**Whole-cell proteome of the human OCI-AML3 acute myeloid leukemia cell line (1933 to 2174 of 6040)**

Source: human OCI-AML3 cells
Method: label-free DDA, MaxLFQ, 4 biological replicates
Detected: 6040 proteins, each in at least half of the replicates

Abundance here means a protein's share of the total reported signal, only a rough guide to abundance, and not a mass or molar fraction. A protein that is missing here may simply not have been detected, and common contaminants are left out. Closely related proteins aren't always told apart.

| gene | protein | amount (ppm) |
| --- | --- | --- |
| IGF2BP1 | Insulin-like growth factor 2 mRNA-binding protein 1 | 77 |
| RPE | Ribulose-phosphate 3-epimerase | 77 |
| PPP4R2 | Serine/threonine-protein phosphatase 4 regulatory subunit 2 | 77 |
| DHX16 | Pre-mRNA-splicing factor ATP-dependent RNA helicase DHX16 | 77 |
| UTP18 | U3 small nucleolar RNA-associated protein 18 homolog | 77 |
| NMI | N-myc-interactor | 77 |
| GPD2 | Glycerol-3-phosphate dehydrogenase, mitochondrial | 77 |
| LSM14A | Protein LSM14 homolog A | 77 |
| HLA-B | HLA class I histocompatibility antigen, B alpha chain | 77 |
| PPM1A | Protein phosphatase 1A | 77 |
| ABI1 | Abl interactor 1 | 77 |
| MPHOSPH10 | U3 small nucleolar ribonucleoprotein protein MPP10 | 77 |
| AKAP8 | A-kinase anchor protein 8 | 77 |
| ARGLU1 | Arginine and glutamate-rich protein 1 | 77 |
| SEC23A | Protein transport protein Sec23A | 77 |
| UAP1 | UDP-N-acetylhexosamine pyrophosphorylase | 76 |
| RAB32 | Ras-related protein Rab-32 | 76 |
| PTPN1 | Tyrosine-protein phosphatase non-receptor type 1 | 76 |
| CPT1A | Carnitine O-palmitoyltransferase 1, liver isoform | 76 |
| SYNE3 | Nesprin-3 | 76 |
| TK1 | Thymidine kinase | 76 |
| GNA13 | Guanine nucleotide-binding protein subunit alpha-13 | 76 |
| AGK | Acylglycerol kinase, mitochondrial | 76 |
| NDUFV2 | NADH dehydrogenase [ubiquinone] flavoprotein 2, mitochondrial | 76 |
| ARHGAP15 | Rho GTPase-activating protein 15 | 76 |
| ARF5 | ADP-ribosylation factor 5 | 76 |
| NOP16 | Nucleolar protein 16 | 76 |
| TEX10 | Testis-expressed protein 10 | 76 |
| HDHD2 | Haloacid dehalogenase-like hydrolase domain-containing protein 2 | 76 |
| INPPL1 | Phosphatidylinositol 3,4,5-trisphosphate 5-phosphatase 2 | 76 |
| JPT2 | Jupiter microtubule associated homolog 2 | 76 |
| SUGP2 | SURP and G-patch domain-containing protein 2 | 76 |
| RHOT2 | Mitochondrial Rho GTPase 2 | 76 |
| RNASEL | 2-5A-dependent ribonuclease | 76 |
| SMAP | Small acidic protein | 76 |
| NUDT1 | Oxidized purine nucleoside triphosphate hydrolase | 76 |
| CLASP1 | CLIP-associating protein 1 | 76 |
| DPF2 | Zinc finger protein ubi-d4 | 76 |
| ACTR1A | Alpha-centractin | 75 |
| BRAT1 | Integrator complex assembly factor BRAT1 | 75 |
| MAN2C1 | Alpha-mannosidase 2C1 | 75 |
| DDX56 | Probable ATP-dependent RNA helicase DDX56 | 75 |
| PPP2R5D | Serine/threonine-protein phosphatase 2A 56 kDa regulatory subunit delta isoform | 75 |
| PRKAA1 | 5'-AMP-activated protein kinase catalytic subunit alpha-1 | 75 |
| SIPA1 | Signal-induced proliferation-associated protein 1 | 75 |
| ZC3H14 | Zinc finger CCCH domain-containing protein 14 | 75 |
| POLR1B | DNA-directed RNA polymerase I subunit RPA2 | 75 |
| SNRPE | Small nuclear ribonucleoprotein E | 75 |
| MRPS9 | Small ribosomal subunit protein uS9m | 75 |
| PARN | Poly(A)-specific ribonuclease PARN | 75 |
| TNFAIP8L2 | Tumor necrosis factor alpha-induced protein 8-like protein 2 | 75 |
| PYM1 | Partner of Y14 and mago | 75 |
| XRCC1 | DNA repair protein XRCC1 | 74 |
| SMS | Spermine synthase | 74 |
| RTTN | Rotatin | 74 |
| SCO1 | Protein SCO1 homolog, mitochondrial | 74 |
| COPS7B | COP9 signalosome complex subunit 7b | 74 |
| CHCHD2/CHCHD2P9 | Coiled-coil-helix-coiled-coil-helix domain-containing protein 2 | 74 |
| TRNT1 | CCA tRNA nucleotidyltransferase 1, mitochondrial | 74 |
| TRIP13 | Pachytene checkpoint protein 2 homolog | 74 |
| TMA7 | Translation machinery-associated protein 7 | 74 |
| THOC5 | THO complex subunit 5 | 74 |
| LAMP5 | Lysosome-associated membrane glycoprotein 5 | 74 |
| WDHD1 | WD repeat and HMG-box DNA-binding protein 1 | 74 |
| TMED2 | Transmembrane emp24 domain-containing protein 2 | 74 |
| TIMM8B | Mitochondrial import inner membrane translocase subunit Tim8 B | 73 |
| RAB6A | Ras-related protein Rab-6A | 73 |
| MPRIP | Myosin phosphatase Rho-interacting protein | 73 |
| RPRD1B | Regulation of nuclear pre-mRNA domain-containing protein 1B | 73 |
| MAD2L1 | Mitotic spindle assembly checkpoint protein MAD2A | 73 |
| DHX36 | ATP-dependent DNA/RNA helicase DHX36 | 73 |
| POLDIP2 | Polymerase delta-interacting protein 2 | 73 |
| HDAC2 | Histone deacetylase 2 | 73 |
| DYNLRB1 | Dynein light chain roadblock-type 1 | 73 |
| DDX47 | Probable ATP-dependent RNA helicase DDX47 | 72 |
| ACOT7 | Cytosolic acyl coenzyme A thioester hydrolase | 72 |
| AGFG1 | Arf-GAP domain and FG repeat-containing protein 1 | 72 |
| PSMD5 | 26S proteasome non-ATPase regulatory subunit 5 | 72 |
| OXA1L | Mitochondrial inner membrane protein OXA1L | 72 |
| PRKCB | Protein kinase C beta type | 72 |
| WDR33 | pre-mRNA 3' end processing protein WDR33 | 72 |
| E9PSI1 | Transmembrane 9 superfamily member | 72 |
| ZEB2 | Zinc finger E-box-binding homeobox 2 | 72 |
| RFC4 | Replication factor C subunit 4 | 72 |
| TOMM22 | Mitochondrial import receptor subunit TOM22 homolog | 72 |
| PPIG | Peptidyl-prolyl cis-trans isomerase G | 72 |
| POLR2E | DNA-directed RNA polymerases I, II, and III subunit RPABC1 | 72 |
| NXF1 | Nuclear RNA export factor 1 | 72 |
| HINT2 | Adenosine 5'-monophosphoramidase HINT2 | 72 |
| DNAAF5 | Dynein axonemal assembly factor 5 | 72 |
| WASHC4 | WASH complex subunit 4 | 72 |
| URB1 | Nucleolar pre-ribosomal-associated protein 1 | 72 |
| SRI | Sorcin | 72 |
| ASH2L | Set1/Ash2 histone methyltransferase complex subunit ASH2 | 72 |
| WDR70 | WD repeat-containing protein 70 | 71 |
| BCKDHA | 2-oxoisovalerate dehydrogenase subunit alpha, mitochondrial | 71 |
| PRKACB | cAMP-dependent protein kinase catalytic subunit beta | 71 |
| ACBD3 | Golgi resident protein GCP60 | 71 |
| PDXDC1 | Pyridoxal-dependent decarboxylase domain-containing protein 1 | 71 |
| ETFDH | Electron transfer flavoprotein-ubiquinone oxidoreductase, mitochondrial | 71 |
| HIBADH | 3-hydroxyisobutyrate dehydrogenase, mitochondrial | 71 |
| TIA1 | Cytotoxic granule associated RNA binding protein TIA1 | 71 |
| HEBP2 | Heme-binding protein 2 | 71 |
| DUSP23 | Dual specificity protein phosphatase 23 | 71 |
| KIF4A | Chromosome-associated kinesin KIF4A | 71 |
| CSTF3 | Cleavage stimulation factor subunit 3 | 71 |
| RRP9 | U3 small nucleolar RNA-interacting protein 2 | 71 |
| MRPS27 | Small ribosomal subunit protein mS27 | 70 |
| USP47 | Ubiquitin carboxyl-terminal hydrolase 47 | 70 |
| POLR2H | DNA-directed RNA polymerases I, II, and III subunit RPABC3 | 70 |
| STAU2 | Double-stranded RNA-binding protein Staufen homolog 2 | 70 |
| MGST1 | Microsomal glutathione S-transferase 1 | 70 |
| TRMT1L | tRNA (guanine(27)-N(2))-dimethyltransferase | 70 |
| EIF2B3 | Translation initiation factor eIF2B subunit gamma | 70 |
| VPS26B | Vacuolar protein sorting-associated protein 26B | 70 |
| SEH1L | Nucleoporin SEH1 | 70 |
| UBA7 | Ubiquitin-like modifier-activating enzyme 7 | 70 |
| UTP15 | U3 small nucleolar RNA-associated protein 15 homolog | 70 |
| KYAT3 | Kynurenine--oxoglutarate transaminase 3 | 70 |
| CHD1L | Chromodomain-helicase-DNA-binding protein 1-like | 70 |
| IPO11 | Importin-11 | 70 |
| GGCT | Gamma-glutamylcyclotransferase | 70 |
| GALNT2 | Polypeptide N-acetylgalactosaminyltransferase 2 | 70 |
| WDR5 | WD repeat-containing protein 5 | 69 |
| H2AX | Histone H2AX | 69 |
| MAPKAPK3 | MAP kinase-activated protein kinase 3 | 69 |
| C8orf82 | UPF0598 protein C8orf82 | 69 |
| CTNNBL1 | Beta-catenin-like protein 1 | 69 |
| UBR7 | Putative E3 ubiquitin-protein ligase UBR7 | 69 |
| BCAT2 | Branched-chain-amino-acid aminotransferase, mitochondrial | 69 |
| BPTF | Nucleosome-remodeling factor subunit BPTF | 69 |
| MBD3 | Methyl-CpG-binding domain protein 3 | 69 |
| ZC3H18 | Zinc finger CCCH domain-containing protein 18 | 69 |
| PPP1CC | Serine/threonine-protein phosphatase PP1-gamma catalytic subunit | 69 |
| DFFA | DNA fragmentation factor subunit alpha | 69 |
| CBX1 | Chromobox protein homolog 1 | 69 |
| SLC16A1 | Monocarboxylate transporter 1 | 69 |
| TFG | Protein TFG | 69 |
| GTSF1 | Gametocyte-specific factor 1 | 69 |
| ISG20L2 | Interferon-stimulated 20 kDa exonuclease-like 2 | 68 |
| SYPL1 | Synaptophysin-like protein 1 | 68 |
| EVL | Ena/VASP-like protein | 68 |
| GOLGA2 | Golgin subfamily A member 2 | 68 |
| IFI35 | Interferon-induced 35 kDa protein | 68 |
| SEPHS1 | Selenide, water dikinase 1 | 68 |
| RBM6 | RNA-binding protein 6 | 68 |
| CASP3 | Caspase-3 | 68 |
| FNTA | Protein farnesyltransferase/geranylgeranyltransferase type-1 subunit alpha | 68 |
| FOXK1 | Forkhead box protein K1 | 68 |
| MCTS1 | Malignant T-cell-amplified sequence 1 | 68 |
| MIA2 | Melanoma inhibitory activity protein 2 | 68 |
| SCAMP1 | Secretory carrier-associated membrane protein 1 | 68 |
| MAVS | Mitochondrial antiviral-signaling protein | 68 |
| CNOT9 | CCR4-NOT transcription complex subunit 9 | 68 |
| DPYD | Dihydropyrimidine dehydrogenase [NADP(+)] | 68 |
| PAF1 | RNA polymerase II-associated factor 1 homolog | 68 |
| ECI1 | Enoyl-CoA delta isomerase 1, mitochondrial | 68 |
| PDCD10 | Programmed cell death protein 10 | 68 |
| TRIM22 | E3 ubiquitin-protein ligase TRIM22 | 68 |
| WDR3 | WD repeat-containing protein 3 | 68 |
| ZNF598 | E3 ubiquitin-protein ligase ZNF598 | 68 |
| GLYR1 | Cytokine-like nuclear factor N-PAC | 68 |
| COMMD9 | COMM domain-containing protein 9 | 67 |
| MRPL39 | Large ribosomal subunit protein mL39 | 67 |
| CHMP1A | Charged multivesicular body protein 1a | 67 |
| NCOA5 | Nuclear receptor coactivator 5 | 67 |
| SEPTIN6 | Septin-6 | 67 |
| RB1 | Retinoblastoma-associated protein | 67 |
| NDUFS4 | NADH dehydrogenase [ubiquinone] iron-sulfur protein 4, mitochondrial | 67 |
| SDF2L1 | Stromal cell-derived factor 2-like protein 1 | 67 |
| TACC3 | Transforming acidic coiled-coil-containing protein 3 | 67 |
| OGFRL1 | Opioid growth factor receptor-like protein 1 | 67 |
| EEF1E1 | Eukaryotic translation elongation factor 1 epsilon-1 | 67 |
| ATP6V1G1 | V-type proton ATPase subunit G 1 | 67 |
| LARS2 | Leucine--tRNA ligase, mitochondrial | 67 |
| EIF2B2 | Translation initiation factor eIF2B subunit beta | 67 |
| PPP1CB | Serine/threonine-protein phosphatase PP1-beta catalytic subunit | 67 |
| MAP1S | Microtubule-associated protein 1S | 67 |
| FKBP2 | Peptidyl-prolyl cis-trans isomerase FKBP2 | 67 |
| ZC3H7A | Zinc finger CCCH domain-containing protein 7A | 66 |
| NBEAL2 | Neurobeachin-like protein 2 | 66 |
| KMT2C | Histone-lysine N-methyltransferase 2C | 66 |
| CDKN2AIP | CDKN2A-interacting protein | 66 |
| SMPD4 | Sphingomyelin phosphodiesterase 4 | 66 |
| FAM83H | Protein FAM83H | 66 |
| STAT3 | Signal transducer and activator of transcription 3 | 66 |
| EML4 | Echinoderm microtubule-associated protein-like 4 | 66 |
| GIT1 | ARF GTPase-activating protein GIT1 | 66 |
| ELMO1 | Engulfment and cell motility protein 1 | 66 |
| UTP6 | U3 small nucleolar RNA-associated protein 6 homolog | 66 |
| ACAA1 | 3-ketoacyl-CoA thiolase, peroxisomal | 66 |
| SSR1 | Translocon-associated protein subunit alpha | 66 |
| METTL3 | N(6)-adenosine-methyltransferase catalytic subunit METTL3 | 66 |
| PPIE | Peptidyl-prolyl cis-trans isomerase E | 66 |
| HPCAL1 | Hippocalcin-like protein 1 | 66 |
| RPRD2 | Regulation of nuclear pre-mRNA domain-containing protein 2 | 66 |
| ALAD | Delta-aminolevulinic acid dehydratase | 65 |
| HOOK3 | Protein Hook homolog 3 | 65 |
| ABCB10 | ATP-binding cassette sub-family B member 10, mitochondrial | 65 |
| TBC1D15 | TBC1 domain family member 15 | 65 |
| MTX2 | Metaxin-2 | 65 |
| GNAS | Guanine nucleotide-binding protein G(s) subunit alpha isoforms short | 65 |
| NIPSNAP1 | Protein NipSnap homolog 1 | 65 |
| PTGES2 | Prostaglandin E synthase 2 | 65 |
| ELOA | Elongin-A | 65 |
| RPF2 | Ribosome production factor 2 homolog | 65 |
| ZC3HC1 | Zinc finger C3HC-type protein 1 | 65 |
| NDUFB11 | NADH dehydrogenase [ubiquinone] 1 beta subcomplex subunit 11, mitochondrial | 65 |
| DDRGK1 | DDRGK domain-containing protein 1 | 65 |
| HSD17B12 | Very-long-chain 3-oxoacyl-CoA reductase | 65 |
| PSME4 | Proteasome activator complex subunit 4 | 65 |
| LRCH4 | Leucine-rich repeat and calponin homology domain-containing protein 4 | 65 |
| IKZF1 | DNA-binding protein Ikaros | 65 |
| CYBA | Cytochrome b-245 light chain | 65 |
| LY75 | Lymphocyte antigen 75 | 65 |
| LARP7 | La-related protein 7 | 65 |
| RBM22 | Pre-mRNA-splicing factor RBM22 | 65 |
| TIMM9 | Mitochondrial import inner membrane translocase subunit Tim9 | 65 |
| FAM114A2 | Protein FAM114A2 | 65 |
| CSTF1 | Cleavage stimulation factor subunit 1 | 64 |
| SHC1 | SHC-transforming protein 1 | 64 |
| GFUS | GDP-L-fucose synthase | 64 |
| METTL13 | eEF1A lysine and N-terminal methyltransferase | 64 |
| PALS2 | Protein PALS2 | 64 |
| MRPL14 | Large ribosomal subunit protein uL14m | 64 |
| DDX54 | ATP-dependent RNA helicase DDX54 | 64 |
| NFS1 | Cysteine desulfurase | 64 |
| AKAP9 | A-kinase anchor protein 9 | 64 |
| TXNRD2 | Thioredoxin reductase 2, mitochondrial | 64 |
| CWC22 | Pre-mRNA-splicing factor CWC22 homolog | 64 |
| NDUFAB1 | Acyl carrier protein, mitochondrial | 64 |
| PEA15 | Astrocytic phosphoprotein PEA-15 | 64 |
| COPS6 | COP9 signalosome complex subunit 6 | 63 |
| NDUFA6 | NADH dehydrogenase [ubiquinone] 1 alpha subcomplex subunit 6 | 63 |
| NCAPD3 | Condensin-2 complex subunit D3 | 63 |
| MTA1 | Metastasis-associated protein MTA1 | 63 |
| EIF2B4 | Translation initiation factor eIF2B subunit delta | 63 |
| LRBA | Lipopolysaccharide-responsive and beige-like anchor protein | 63 |
| TERF2IP | Telomeric repeat-binding factor 2-interacting protein 1 | 63 |
| FGD3 | FYVE, RhoGEF and PH domain-containing protein 3 | 63 |
| PPP2R1B | Serine/threonine-protein phosphatase 2A 65 kDa regulatory subunit A beta isoform | 63 |
| PIK3CD | Phosphatidylinositol 4,5-bisphosphate 3-kinase catalytic subunit delta isoform | 63 |